== Citraconic acid ==

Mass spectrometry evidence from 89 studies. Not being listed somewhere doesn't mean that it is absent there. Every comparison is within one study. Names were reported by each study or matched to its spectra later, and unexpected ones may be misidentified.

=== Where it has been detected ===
* blood plasma (Homo sapiens): 7 studies
* blood serum (Mus musculus): 5 studies
* blood serum (Homo sapiens): 4 studies
* liver (Mus musculus): 4 studies
* feces (Homo sapiens): 3 studies
* feces (Mus musculus): 3 studies
* CD8+ T cells (Mus musculus): 3 studies
* infected red blood cells (Plasmodium falciparum with Homo sapiens): 3 studies
* urine (Homo sapiens): 2 studies
* left ventricle (Homo sapiens): 2 studies
* cecal contents (Mus musculus): 2 studies
* cultured cells (Saccharomyces cerevisiae): 2 studies
* whole animal (Caenorhabditis elegans): 1 study
* whole body (Drosophila melanogaster): 1 study
* whole body (Drosophila pseudoobscura): 1 study
* whole body (Drosophila sechellia): 1 study
* whole body (Drosophila simulans): 1 study
* fruit (Eriobotrya japonica): 1 study
* keratinocytes (Homo sapiens): 1 study
* breast milk (Homo sapiens): 1 study
* jejunum lumen (Homo sapiens): 1 study
* blood platelets (Homo sapiens): 1 study
* xenograft tumor (Homo sapiens with Mus musculus): 1 study
* saliva (Homo sapiens): 1 study
* intestinal lumen (Homo sapiens): 1 study
* stool (Homo sapiens): 1 study
* neutrophils (Homo sapiens): 1 study
* right ventricle (Homo sapiens): 1 study
* amniotic fluid (Homo sapiens): 1 study
* multiple myeloma cells (Homo sapiens): 1 study
* peripheral blood mononuclear cells (Homo sapiens): 1 study
* tumor-associated myeloid cells (Homo sapiens): 1 study
* glioblastoma cells (Homo sapiens): 1 study
* CAL-120 cells (Homo sapiens): 1 study
* HCC1806 cells (Homo sapiens): 1 study
* Hs 578T cells (Homo sapiens): 1 study
* MCF7 cells (Homo sapiens): 1 study
* MDA-MB-231 cells (Homo sapiens): 1 study
* SUM159PT cells (Homo sapiens): 1 study
* BT-474 cells (Homo sapiens): 1 study
* A549 cells (Homo sapiens): 1 study
* MIA PaCa-2 cells (Homo sapiens): 1 study
* A-498 cells (Homo sapiens): 1 study
* UMRC-2 cells (Homo sapiens): 1 study
* UMRC-6 cells (Homo sapiens): 1 study
* blood plasma (Mus musculus): 1 study
* feces (Mus musculus with Bacteroides acidifaciens): 1 study
* feces (Mus musculus with Clostridia): 1 study
* feces (Mus musculus with Escherichia coli): 1 study
* blood serum (Mus musculus with Pseudomonas aeruginosa): 1 study
* stress erythroid progenitors (Mus musculus): 1 study
* hematopoietic stem and progenitor cells (Mus musculus): 1 study
* tumor-infiltrating neutrophils (Mus musculus): 1 study
* cecum (Mus musculus): 1 study
* cecum (Mus musculus with microbial community): 1 study
* cerebral cortex (Mus musculus): 1 study
* kidney (Mus musculus): 1 study
* tumor-associated myeloid cells (Mus musculus): 1 study
* cecal contents (Mus musculus with Eggerthella lenta): 1 study
* large intestine contents (Mus musculus): 1 study
* large intestine contents (Mus musculus with Eggerthella lenta): 1 study
* small intestine contents (Mus musculus): 1 study
* small intestine contents (Mus musculus with Eggerthella lenta): 1 study
* dorsal root ganglion (Mus musculus): 1 study
* bone marrow-derived macrophages (Mus musculus): 1 study
* small intestine (Mus musculus): 1 study
* microglia (Mus musculus): 1 study
* heart (Mus musculus): 1 study
* feces (Mus musculus with Limosilactobacillus reuteri): 1 study
* extensor digitorum longus muscle (Mus musculus): 1 study
* soleus muscle (Mus musculus): 1 study
* 3T3-L1 cells (Mus musculus): 1 study
* T cells (Mus musculus): 1 study
* colon (Mus musculus): 1 study
* leaf (Panicum maximum): 1 study
* cultured cells (Plasmodium falciparum): 1 study
* infected red blood cells (Plasmodium falciparum): 1 study
* fruit (Prunus armeniaca): 1 study
* urine (Rattus norvegicus): 1 study
* cerebral cortex (Rattus norvegicus): 1 study
* tadpole (Xenopus tropicalis): 1 study
* tail (Xenopus tropicalis): 1 study
* leaf (Zea mays): 1 study
* gut (microbial community with Mus musculus): 1 study
* feces (microbial community with Mus musculus): 1 study
* feces (microbial community with Homo sapiens): 1 study

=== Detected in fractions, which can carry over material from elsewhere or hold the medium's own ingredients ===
* cultured cells, culture medium (Eggerthella lenta): 1 study
* culture medium (Mus musculus): 1 study
* reactor water, culture medium (microbial community): 1 study

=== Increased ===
* fiber-rich vs fiber-free diet, both colonized with 14SM, in cecal contents of BALB/c mice colonized with a 14-member synthetic human gut microbiota: 3.5x (n=4)
* 14SM colonization vs germ-free, both on fiber-rich diet, in cecal contents of BALB/c mice colonized with a 14-member synthetic human gut microbiota vs cecal contents of germ-free BALB/c mice: 3x (n=4)
* 12 days vs 0 days after inoculation, in spent medium from axenic Phaeodactylum tricornutum cultures: 3.7x (n=4)
* IFN-gamma vs untreated, in human keratinocyte lines (BS4, HAHA, PAK) in culture: 7x (n=3)
* chronic 1% CCl4 vs olive oil control, in liver of mice: 4.4x (n=6)
* chronic 5% CCl4 vs olive oil control, in liver of mice: 13x (n=6)
* chronic 10% CCl4 vs olive oil control, in liver of mice: 7.2x (n=6)
* acute 1% CCl4 vs olive oil control, in liver of mice: 4.7x (n=6)
* acute 5% CCl4 vs olive oil control, in liver of mice: 8.6x (n=6)

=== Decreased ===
* IL-4 (20 ng/ml, 16 h) vs untreated, in wild-type, in bone marrow-derived macrophages from C57BL/6J mice: 2.3x (n=4)
* intestinal epithelium-specific TIGAR knockout vs wild type, both with DSS, in colon tissue of TIGAR-floxed mice: 2.7x (n=3)
* Clostridia consortium colonization vs germ-free, in feces of germ-free C57BL/6 mice: 2.3x (n=4)
* Escherichia coli colonization vs germ-free, in feces of germ-free C57BL/6 mice: 2.5x (n=3)
* high-fat high-sucrose diet vs chow diet, in liver of adult male C57BL/6J mice: 12x (n=3)